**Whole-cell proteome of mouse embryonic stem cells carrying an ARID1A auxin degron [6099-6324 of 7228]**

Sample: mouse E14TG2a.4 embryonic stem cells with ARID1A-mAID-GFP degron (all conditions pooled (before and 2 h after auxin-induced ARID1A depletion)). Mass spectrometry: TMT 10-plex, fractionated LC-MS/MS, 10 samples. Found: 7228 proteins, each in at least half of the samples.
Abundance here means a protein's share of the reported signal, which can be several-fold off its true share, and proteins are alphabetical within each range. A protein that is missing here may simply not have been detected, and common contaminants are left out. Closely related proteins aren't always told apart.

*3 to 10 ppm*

| gene | accession | protein |
| --- | --- | --- |
| Abcd1 | P48410 | ATP-binding cassette sub-family D member 1 |
| Abhd17b | Q7M759 | Alpha/beta hydrolase domain-containing protein 17B |
| Abhd4 | Q8VD66 | (Lyso)-N-acylphosphatidylethanolamine lipase |
| Acbd7 | Q9D258 | Acyl-CoA-binding domain-containing protein 7 |
| Acyp2 | P56375 | Acylphosphatase-2 |
| Afg1l | Q3V384 | AFG1-like ATPase |
| Aif1l | Q9EQX4 | Allograft inflammatory factor 1-like |
| Akr1c13 | Q8VC28 | Aldo-keto reductase family 1 member C13 |
| Alg9 | Q8VDI9 | Alpha-1,2-mannosyltransferase ALG9 |
| Alkbh1 | P0CB42 | Nucleic acid dioxygenase ALKBH1 |
| Alox15 | P39654 | Polyunsaturated fatty acid lipoxygenase ALOX15 |
| Amacr | O09174 | Alpha-methylacyl-CoA racemase |
| Anapc13 | Q8R034 | Anaphase-promoting complex subunit 13 |
| Angpt4 | Q9WVH6 | Angiopoietin-4 |
| Ankrd39 | Q9D2X0 | Ankyrin repeat domain-containing protein 39 |
| Anxa1 | P10107 | Annexin A1 |
| Ap4b1 | Q9WV76 | AP-4 complex subunit beta-1 |
| Ap4s1 | Q9WVL1 | AP-4 complex subunit sigma-1 |
| Ap5z1 | Q3U829 | AP-5 complex subunit zeta-1 |
| Arf2 | Q8BSL7 | ADP-ribosylation factor 2 |
| Arhgef40 | Q3UPH7 | Rho guanine nucleotide exchange factor 40 |
| Arl5b/Arl5a | Q9D4P0 | ADP-ribosylation factor-like protein 5B |
| Arln | Q99M08 | Sarcoplasmic/endoplasmic reticulum calcium ATPase regulator ARLN |
| Arrdc1 | Q99KN1 | Arrestin domain-containing protein 1 |
| Arsa | P50428 | Arylsulfatase A |
| Asap3 | Q5U464 | Arf-GAP with SH3 domain, ANK repeat and PH domain-containing protein 3 |
| Asxl2 | Q8BZ32 | Putative Polycomb group protein ASXL2 |
| Atp8a1 | P70704 | Phospholipid-transporting ATPase IA |
| B3gnt7 | Q8K0J2 | UDP-GlcNAc:betaGal beta-1,3-N-acetylglucosaminyltransferase 7 |
| Bicd1 | Q8BR07 | Protein bicaudal D homolog 1 |
| Btbd10 | Q80X66 | BTB/POZ domain-containing protein 10 |
| Ca3 | P16015 | Carbonic anhydrase 3 |
| Ccdc112 | A0AUP1 | Coiled-coil domain-containing protein 112 |
| Ccdc167 | Q9D162 | Coiled-coil domain-containing protein 167 |
| Ccdc171 | E9Q1U1 | Coiled-coil domain-containing protein 171 |
| Ccdc32 | Q8BS39 | Coiled-coil domain-containing protein 32 |
| Cdr2l | A2A6T1 | Cerebellar degeneration-related protein 2-like |
| Cebpzos | Q8BTE5 | Protein CEBPZOS |
| Cenpx | Q8C4X1 | Centromere protein X |
| Cercam | A3KGW5 | Inactive glycosyltransferase 25 family member 3 |
| Chfr | Q810L3 | E3 ubiquitin-protein ligase CHFR |
| Churc1 | Q6DG52 | Protein Churchill |
| Clmn | Q8C5W0 | Calmin |
| Cluap1 | Q8R3P7 | Clusterin-associated protein 1 |
| Cox11 | Q6P8I6 | Cytochrome c oxidase assembly protein COX11, mitochondrial |
| Cst3 | P21460 | Cystatin-C |
| Ctnnbip1 | Q9JJN6 | Beta-catenin-interacting protein 1 |
| Dbf4 | Q9QZ41 | Protein DBF4 homolog A |
| Dclre1c | Q8K4J0 | Protein artemis |
| Decr2 | Q9WV68 | Peroxisomal 2,4-dienoyl-CoA reductase [(3E)-enoyl-CoA-producing] |
| Def8 | Q99J78 | Differentially expressed in FDCP 8 |
| Dennd2a | Q8C4S8 | DENN domain-containing protein 2A |
| Desi2 | Q9D291 | Deubiquitinase DESI2 |
| Dgke | Q9R1C6 | Diacylglycerol kinase epsilon |
| Dhrsx | Q8VBZ0 | Polyprenol dehydrogenase |
| Dnajc6 | Q80TZ3 | Auxilin |
| Dnd1 | Q6VY05 | Dead end protein homolog 1 |
| Dpf1 | Q9QX66 | Zinc finger protein neuro-d4 |
| Dpy19l4 | A2AJQ3 | Probable C-mannosyltransferase DPY19L4 |
| Ece1 | Q4PZA2 | Endothelin-converting enzyme 1 |
| Eef1akmt2 | Q9D853 | EEF1A lysine methyltransferase 2 |
| Elf1 | Q60775 | ETS-related transcription factor Elf-1 |
| Elmod2 | Q8BGF6 | ELMO domain-containing protein 2 |
| Epb41l3 | Q9WV92 | Band 4.1-like protein 3 |
| Fadd | Q61160 | FAS-associated death domain protein |
| Fam117b | Q3U3E2 | Protein FAM117B |
| Fam222b | Q6P539 | Protein FAM222B |
| Fan1 | Q69ZT1 | Fanconi-associated nuclease 1 |
| Fancg | Q9EQR6 | Fanconi anemia group G protein homolog |
| Fastkd3 | Q8BSN9 | FAST kinase domain-containing protein 3, mitochondrial |
| Fbxo45 | Q8K3B1 | F-box/SPRY domain-containing protein 1 |
| Fdx2 | Q9CPW2 | Ferredoxin-2, mitochondrial |
| Ferry3 | Q91YN0 | FERRY endosomal RAB5 effector complex subunit 3 |
| Fez2 | Q6TYB5 | Fasciculation and elongation protein zeta-2 |
| Foxn3 | Q499D0 | Forkhead box protein N3 |
| Frmd4a | Q8BIE6 | FERM domain-containing protein 4A |
| Fuom | Q8R2K1 | Fucose mutarotase |
| Gabarapl1/Gabarap | Q8R3R8 | Gamma-aminobutyric acid receptor-associated protein-like 1 |
| Galnt7 | Q80VA0 | N-acetylgalactosaminyltransferase 7 |
| Gbe1 | Q9D6Y9 | 1,4-alpha-glucan-branching enzyme |
| Gbx2 | P48031 | Homeobox protein GBX-2 |
| Get1 | Q8K0D7 | Guided entry of tail-anchored proteins factor 1 |
| Ghdc | Q99J23 | GH3 domain-containing protein |
| Gng3 | P63216 | Guanine nucleotide-binding protein G(I)/G(S)/G(O) subunit gamma-3 |
| Gpat2 | Q14DK4 | Glycerol-3-phosphate acyltransferase 2, mitochondrial |
| Gprc5a | Q8BHL4 | Retinoic acid-induced protein 3 |
| Grb10 | Q60760 | Growth factor receptor-bound protein 10 |
| Gstt1 | Q64471 | Glutathione S-transferase theta-1 |
| Gtf2h5 | Q8K2X8 | General transcription factor IIH subunit 5 |
| Gtpbp6 | Q3U6U5 | Putative GTP-binding protein 6 |
| H2-D1/H2-L | P01899 | H-2 class I histocompatibility antigen, D-B alpha chain |
| Hexim2 | Q3TVI4 | Protein HEXIM2 |
| Hps6 | Q8BLY7 | BLOC-2 complex member HPS6 |
| Hsf1 | P38532 | Heat shock factor protein 1 |
| Iba57 | Q8CAK1 | Iron-sulfur cluster assembly factor IBA57, mitochondrial |
| Ift52 | Q62559 | Intraflagellar transport protein 52 homolog |
| Igsf8 | Q8R366 | Immunoglobulin superfamily member 8 |
| Irf6 | P97431 | Interferon regulatory factor 6 |
| Kctd20 | Q8CDD8 | BTB/POZ domain-containing protein KCTD20 |
| Khnyn | Q80U38 | Protein KHNYN |
| Kptn | Q8VCX6 | KICSTOR complex protein kaptin |
| Kxd1 | Q80XH1 | KxDL motif-containing protein 1 |
| Lin37 | Q9D8N6 | Protein lin-37 homolog |
| Lpin3 | Q99PI4 | Phosphatidate phosphatase LPIN3 |
| Lrrc71 | Q9D3W5 | Leucine-rich repeat-containing protein 71 |
| Mad2l2 | Q9D752 | Mitotic spindle assembly checkpoint protein MAD2B |
| Man1b1 | A2AJ15 | Endoplasmic reticulum mannosyl-oligosaccharide 1,2-alpha-mannosidase |
| Map3k1 | P53349 | Mitogen-activated protein kinase kinase kinase 1 |
| Map4k2 | Q61161 | Mitogen-activated protein kinase kinase kinase kinase 2 |
| Mapkap1 | Q8BKH7 | Target of rapamycin complex 2 subunit MAPKAP1 |
| Mast2 | Q60592 | Microtubule-associated serine/threonine-protein kinase 2 |
| Mb21d2 | Q8C525 | Nucleotidyltransferase MB21D2 |
| Mgst3 | Q9CPU4 | Glutathione S-transferase 3, mitochondrial |
| Mlxipl | Q99MZ3 | Carbohydrate-responsive element-binding protein |
| Mrm1 | Q99J25 | rRNA methyltransferase 1, mitochondrial |
| Mroh2b | Q7M6Y6 | Maestro heat-like repeat-containing protein family member 2B |
| Msantd4 | Q91YU3 | Myb/SANT-like DNA-binding domain-containing protein 4 |
| Mtmr10 | Q7TPM9 | Myotubularin-related protein 10 |
| Mus81 | Q91ZJ0 | Structure-specific endonuclease subunit MUS81 |
| Myh6/Myh7 | Q02566 | Myosin-6 |
| Myorg | Q69ZQ1 | Myogenesis-regulating glycosidase |
| Neu3 | Q9JMH7 | Sialidase-3 |
| Nhej1 | Q3KNJ2 | Non-homologous end-joining factor 1 |
| Nlrp4a | Q8BU40 | NACHT, LRR and PYD domains-containing protein 4A |
| Notch3 | Q61982 | Neurogenic locus notch homolog protein 3 |
| Oma1 | Q9D8H7 | Metalloendopeptidase OMA1, mitochondrial |
| Ormdl3 | Q9CPZ6 | ORM1-like protein 3 |
| Osbpl3 | Q9DBS9 | Oxysterol-binding protein-related protein 3 |
| Otogl | F7A4A7 | Otogelin-like protein |
| P0C913 | P0C913 | Overexpressed in colon carcinoma 1 protein homolog |
| Pacs2 | Q3V3Q7 | Phosphofurin acidic cluster sorting protein 2 |
| Parp4 | E9PYK3 | Protein mono-ADP-ribosyltransferase PARP4 |
| Patj | Q63ZW7 | InaD-like protein |
| Pcbd1 | P61458 | Pterin-4-alpha-carbinolamine dehydratase |
| Pdss2 | Q33DR3 | All trans-polyprenyl-diphosphate synthase PDSS2 |
| Peli1 | Q8C669 | E3 ubiquitin-protein ligase pellino homolog 1 |
| Pfkfb2 | P70265 | 6-phosphofructo-2-kinase/fructose-2,6-bisphosphatase 2 |
| Pi4k2b | Q8CBQ5 | Phosphatidylinositol 4-kinase type 2-beta |
| Pigo | Q9JJI6 | GPI ethanolamine phosphate transferase 3, catalytic subunit |
| Pip5k1a | P70182 | Phosphatidylinositol 4-phosphate 5-kinase type-1 alpha |
| Pltp | P55065 | Phospholipid transfer protein |
| Pnkd | Q69ZP3 | Probable thioesterase PNKD |
| Ppcdc | Q8BZB2 | Phosphopantothenoylcysteine decarboxylase |
| Ppp1r13l | Q5I1X5 | RelA-associated inhibitor |
| Prkaa2 | Q8BRK8 | 5'-AMP-activated protein kinase catalytic subunit alpha-2 |
| Ptgis | O35074 | Prostacyclin synthase |
| Ptpn21 | Q62136 | Tyrosine-protein phosphatase non-receptor type 21 |
| Q9CWB7 | Q9CWB7 | Glutaredoxin-like protein C5orf63 homolog |
| R3hdm4 | Q4VBF2 | R3H domain-containing protein 4 |
| Rabl2 | E9Q9D5 | Rab-like protein 2A |
| Raet1b/Raet1a/Raet1d | O08603 | Retinoic acid early-inducible protein 1-beta |
| Rap1gap | A2ALS5 | Rap1 GTPase-activating protein 1 |
| Rimklb | Q80WS1 | Beta-citrylglutamate synthase B |
| Rnf121 | Q8R1Z9 | E3 ubiquitin ligase Rnf121 |
| Rpp21 | Q8R040 | Ribonuclease P protein subunit p21 |
| Rpusd1 | Q8VCZ8 | RNA pseudouridylate synthase domain-containing protein 1 |
| S100a10 | P08207 | Protein S100-A10 |
| Sacs | Q9JLC8 | Sacsin |
| Scrn3 | Q3TMH2 | Secernin-3 |
| Scyl3 | Q9DBQ7 | Protein-associating with the carboxyl-terminal domain of ezrin |
| Sgpp1 | Q9JI99 | Sphingosine-1-phosphate phosphatase 1 |
| Sh3gl2 | Q62420 | Endophilin-A1 |
| Shtn1 | Q8K2Q9 | Shootin-1 |
| Sil1 | Q9EPK6 | Nucleotide exchange factor SIL1 |
| Slc11a2 | P49282 | Natural resistance-associated macrophage protein 2 |
| Slc13a5 | Q67BT3 | Na(+)/citrate cotransporter |
| Slc19a2 | Q9EQN9 | Thiamine transporter 1 |
| Slc25a16 | Q8C0K5 | Solute carrier family 25 member 16 |
| Slc35b2 | Q91ZN5 | Adenosine 3'-phospho 5'-phosphosulfate transporter 1 |
| Slc39a6 | Q8C145 | Zinc transporter ZIP6 |
| Slc5a3 | Q9JKZ2 | Sodium/myo-inositol cotransporter |
| Smtnl1 | Q99LM3 | Smoothelin-like protein 1 |
| Snapc3 | Q9D2C9 | snRNA-activating protein complex subunit 3 |
| Snapin | Q9Z266 | SNARE-associated protein Snapin |
| Snx24 | Q9CRB0 | Sorting nexin-24 |
| Sphk2 | Q9JIA7 | Sphingosine kinase 2 |
| Spryd7 | Q3TFQ1 | SPRY domain-containing protein 7 |
| Ssna1 | Q9JJ94 | Microtubule nucleation factor SSNA1 |
| St14 | P56677 | Suppressor of tumorigenicity 14 protein homolog |
| Sulf2 | Q8CFG0 | Extracellular sulfatase Sulf-2 |
| Swt1 | Q9DBQ9 | Transcriptional protein SWT1 |
| Taf13 | P61216 | Transcription initiation factor TFIID subunit 13 |
| Tapt1 | Q4VBD2 | Transmembrane anterior posterior transformation protein 1 |
| Tceal8 | Q9CZY2 | Transcription elongation factor A protein-like 8 |
| Tcf12/Tcf4 | Q61286 | Transcription factor 12 |
| Tdrd12 | Q9CWU0 | Putative ATP-dependent RNA helicase TDRD12 |
| Tfb2m | Q3TL26 | Dimethyladenosine transferase 2, mitochondrial |
| Thy1 | P01831 | Thy-1 membrane glycoprotein |
| Tmem135 | Q9CYV5 | Transmembrane protein 135 |
| Tmem254 | P0DN89 | Transmembrane protein 254 |
| Tmem38b | Q9DAV9 | Trimeric intracellular cation channel type B |
| Tmem70 | Q921N7 | Transmembrane protein 70, mitochondrial |
| Tnk1 | Q99ML2 | Non-receptor tyrosine-protein kinase TNK1 |
| Tnk2 | O54967 | Activated CDC42 kinase 1 |
| Traf2 | P39429 | TNF receptor-associated factor 2 |
| Traip | Q8VIG6 | E3 ubiquitin-protein ligase TRAIP |
| Trdmt1 | O55055 | tRNA (cytosine(38)-C(5))-methyltransferase |
| Trim59 | Q922Y2 | Tripartite motif-containing protein 59 |
| Trio | Q0KL02 | Triple functional domain protein |
| Tspan14 | Q8QZY6 | Tetraspanin-14 |
| Ttll4 | Q80UG8 | Tubulin monoglutamylase TTLL4 |
| Tusc3 | Q8BTV1 | Dolichyl-diphosphooligosaccharide--protein glycosyltransferase subunit TUSC3 |
| Twnk | Q8CIW5 | Twinkle mtDNA helicase |
| Ube2t | Q9CQ37 | Ubiquitin-conjugating enzyme E2 T |
| Ube3d | Q8BX13 | E3 ubiquitin-protein ligase E3D |
| Unkl | Q5FWH2 | Putative E3 ubiquitin-protein ligase UNKL |
| Uprt | B1AVZ0 | Uracil phosphoribosyltransferase homolog |
| Usp29 | Q9ES63 | Ubiquitin carboxyl-terminal hydrolase 29 |
| Usp46 | P62069 | Ubiquitin carboxyl-terminal hydrolase 46 |
| Vrk2 | Q8BN21 | Serine/threonine-protein kinase VRK2 |
| Wdr13 | Q91V09 | WD repeat-containing protein 13 |
| Wdr20 | Q9D5R2 | WD repeat-containing protein 20 |
| Wwc1 | Q5SXA9 | Protein KIBRA |
| Yipf5 | Q9EQQ2 | Protein YIPF5 |
| Yju2b | Q9D516 | Probable splicing factor YJU2B |
| Zbed6 | D2EAC2 | Zinc finger BED domain-containing protein 6 |
| Zbtb24 | Q80X44 | Zinc finger and BTB domain-containing protein 24 |
| Zc3h3 | Q8CHP0 | Zinc finger CCCH domain-containing protein 3 |
| Zcchc9 | Q8R1J3 | Zinc finger CCHC domain-containing protein 9 |
| Zfand5 | O88878 | AN1-type zinc finger protein 5 |
| Zfp41 | Q02526 | Zinc finger protein 41 |
| Zgrf1 | Q0VGT4 | 5'-3' DNA helicase ZGRF1 |
| Zic3/Zic1 | Q62521 | Zinc finger protein ZIC 3 |
| Zmym5 | Q3U2E2 | Zinc finger MYM-type protein 5 |
| Znf148 | Q61624 | Zinc finger protein 148 |
| Znf511 | Q6P0X2 | Zinc finger protein 511 |